Salivary gland secretion 1 (RHTO_01391), Rhodotorula toruloides [M7XD95]

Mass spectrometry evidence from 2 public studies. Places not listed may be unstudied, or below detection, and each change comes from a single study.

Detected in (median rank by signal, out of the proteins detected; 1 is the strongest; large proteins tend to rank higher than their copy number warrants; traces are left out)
  cultured cells; rank 1500 of 2800 (1 study)

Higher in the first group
  120 h stationary phase vs 48 h exponential phase, in Rhodotorula toruloides cells grown on xylose in batch bioreactors: 2.8x (n=3)
  168 h late stationary phase vs 48 h exponential phase, in Rhodotorula toruloides cells grown on xylose in batch bioreactors: 5.4x (n=3)